== ATP-binding cassette sub-family D member 2 (Abcd2), Rattus norvegicus [Q9QY44] ==

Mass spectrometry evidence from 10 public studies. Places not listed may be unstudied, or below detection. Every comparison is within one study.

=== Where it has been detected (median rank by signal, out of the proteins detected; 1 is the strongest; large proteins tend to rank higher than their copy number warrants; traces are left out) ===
- spinal cord	#2000 of 6200 (3 studies, 810 to 2800)
- frontal cortex	#3000 of 6700 (1 study)
- hippocampus	#3700 of 8000 (3 studies, 2800 to 4300)
- cerebellar white matter	#3000 of 4900 (1 study)
- cerebellum molecular layer	#3400 of 5100 (1 study)
- NR8383 cells	#4200 of 6000 (1 study)

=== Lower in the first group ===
- 3 days of differentiation vs undifferentiated myoblasts [membrane-enriched fraction of rat L6 myoblast cell line differentiated into myotubes]: 1.3x (n=3)